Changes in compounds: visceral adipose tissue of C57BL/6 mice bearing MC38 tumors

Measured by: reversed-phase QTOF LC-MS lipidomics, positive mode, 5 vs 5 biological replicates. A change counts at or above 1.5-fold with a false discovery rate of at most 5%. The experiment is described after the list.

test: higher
Molecule	Factor
TG 54:2	4×
TG 52:1	3.4×
TG 54:1	3.3×
TG 54:3	3.2×
TG 52:2	3.1×
TG 51:1	2.4×
TG 52:0	2.3×
TG 53:2	2.3×
TG 50:1	2.3×
TG 51:2	2.1×
TG 53:1	2×
TG 50:0	1.9×
TG 58:6	1.9×
TG 56:3	1.8×
TG 56:4	1.6×
TG 49:1	1.6×
TG 56:6	1.6×

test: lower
Molecule	Factor
TG 58:10	5.2×
TG 58:4	5.1×
TG 60:4	4.5×
TG 56:9	4.4×
TG 42:3	3.9×
TG 54:7	3.9×
TG 51:5	3.1×
TG 54:6	2.6×
TG 56:8	2.6×
TG 54:8	2.6×
TG 58:3	2.6×
TG 60:5	2.2×
TG 58:9	2.1×
TG 52:4	2.1×
TG 54:5	2.1×
TG 52:5	2×
TG 56:10	2×
TG 50:5	1.9×
TG 51:4	1.8×
TG 42:2	1.8×
TG 53:5	1.6×
TG 50:4	1.6×
TG 48:4	1.5×
TG 58:2	1.5×

The two groups: high fat diet vs control diet. C57BL/6 mice ate either a high-fat diet or a control diet for two months, then carried subcutaneous MC38 colon tumors for three weeks before their visceral fat was collected. Dietary fatty acids are incorporated largely unmodified into adipose triacylglycerol, so the fatty acid makeup of the diet shapes which triglyceride species accumulate. Neutral lipids were profiled by reversed-phase LC-MS in positive mode, and species are named by total acyl carbons and double bonds.

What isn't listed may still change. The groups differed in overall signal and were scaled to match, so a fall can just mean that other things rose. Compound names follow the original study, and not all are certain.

Mostly saturated and less unsaturated triglycerides rise, including TG 54:2, TG 52:1, TG 54:3 and TG 52:2. Highly unsaturated species such as TG 58:10, TG 56:9 and TG 54:7, which likely carry long-chain polyunsaturated fatty acids, fall, consistent with a diet richer in saturated and monounsaturated fat. The values are relative peak intensities, so they describe a change in triglyceride composition rather than in total fat mass.